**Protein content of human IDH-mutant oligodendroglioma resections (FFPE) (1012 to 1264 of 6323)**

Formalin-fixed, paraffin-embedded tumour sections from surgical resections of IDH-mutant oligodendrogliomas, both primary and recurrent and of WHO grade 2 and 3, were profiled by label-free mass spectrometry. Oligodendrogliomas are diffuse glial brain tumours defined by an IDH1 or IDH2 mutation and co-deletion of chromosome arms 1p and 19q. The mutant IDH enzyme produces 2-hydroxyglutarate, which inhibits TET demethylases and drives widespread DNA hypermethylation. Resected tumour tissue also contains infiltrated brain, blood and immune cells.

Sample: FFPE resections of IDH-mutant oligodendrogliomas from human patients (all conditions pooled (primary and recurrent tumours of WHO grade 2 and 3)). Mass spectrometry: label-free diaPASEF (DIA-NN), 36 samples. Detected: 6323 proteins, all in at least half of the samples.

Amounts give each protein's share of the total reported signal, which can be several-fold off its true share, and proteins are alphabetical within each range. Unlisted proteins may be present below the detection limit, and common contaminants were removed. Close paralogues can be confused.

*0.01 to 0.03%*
ABHD14B; ABI2; ACACA; ACADM; ACP1; ACSS1; ACTL6A; ADAR; ADO; AFG3L2; AGT; AHNAK; AHSG.
ALCAM; ALDH1L1; AMPH; ANK1; ANKFY1; ANXA4; ANXA7; AP2A2; APOB; ARL2; ARL3; ARL8B; ARMC10.
ATAT1; ATG3; BOLA2; BSN; C1orf198; CAD; CADM2; CAMP; CAPN2; CASK; CBL; CCAR2; CCDC124.
CD9; CD99; CKAP5; CLIC4; CLTA; CLTB; COASY; COPB1; COPS4; COX6C; CP; CPNE6; CPSF7.
CRK; CSK; CTBP1; CYC1; DBN1; DCTN1; DDX5; DERA; DGLUCY; DLG1; DNAJA2; DYNC1I2; ECI1.
EFTUD2; EIF2AK2; EIF2S3; EIF3B; EIF4B; EIF4G1; EIF4G2; ELAVL3; ENPEP; EPM2AIP1; EPN2; ERMN; ERP29.
EWSR1; F2; FAHD2A; FAM162A; FCSK; FERMT2; FIS1; FKBP10; FN3K; FUBP3; G3BP1; GATD3; GC.
GCN1; GMPS; GNA11; GNL1; GNPDA1; GPD1L; GRB2; GUK1; H3C1/H3-3A/H3C15; HARS1; HDGFL3; HIBADH; HNMT.
HNRNPH2; HP; HSPH1; IARS2; IGSF8; ILK; IMPDH2; INPP4A; ITIH4; KHDRBS3; KIF5B; KLC1; L3HYPDH.
LANCL1; LANCL2; LARS1; LCMT1; LGALS1; LSS; LUC7L2; MACROH2A2; MAP1LC3A; MAP2K2; MARS1; MCCC2; ME1.
MFF; MPST; MYADM; MYL9; MYO5A; MYO6; NADK2; NAP1L1; NCOA5; NDUFA5; NDUFA6; NDUFB9; NDUFS2.
NEGR1; NHLRC2; NIPSNAP2; NME3; NOP56; NSFL1C; NSUN2; NT5E; NUDC; NUDCD2; NUDCD3; NUDT3; NUDT4.
NUMA1; OPA1; ORM2; OXSR1; PA2G4; PAFAH2; PBXIP1; PC; PCCA; PCYOX1L; PDCD6; PDE12; PHYKPL.
PIP4K2B; PITHD1; PLCD1; PLPBP; PMVK; PNPLA6; PPA1; PPT1; PRKAA1; PSMC1; PSMC2; PSMC4; PSMD12.
PSMD7; PSME1; PSMF1; PYGM; QKI; RAB1A; RAB3A; RAB6B; RARS1; RBM39; RCN1; RDX; RP2.
RPL34; RPL36; RPS21; RUVBL1; SAMHD1; SARNP; SCCPDH; SERBP1; SGPL1; SHMT2; SLC25A13; SLC44A2; SLC6A11.
SNRPA1; SNX1; SNX2; SNX27; SNX6; SOD1; SORBS1; SPAG9; SRR; SRSF3; SSRP1; STMN1; STOML2.
STX12; SUCLG1; TAF4; TBCA; TCEAL3; TGFBI; THEM6; TMED4; TMED7; TMED9; TOLLIP; TPT1; TRIM2.
TSC22D4; TTR; TXNL1; UAP1L1; UBXN4; UQCRQ; VASP; VAT1L; VAV2; VDAC3; VPS45; VPS4A; VPS52.
WDR91; XPNPEP1; XPO1; Y-FGCZCont00351 (Q2UVX4 SWISS-PROT:Q2UVX4 (Bos taurus) Complement C3 precursor); Y-FGCZCont00492; ZBTB20.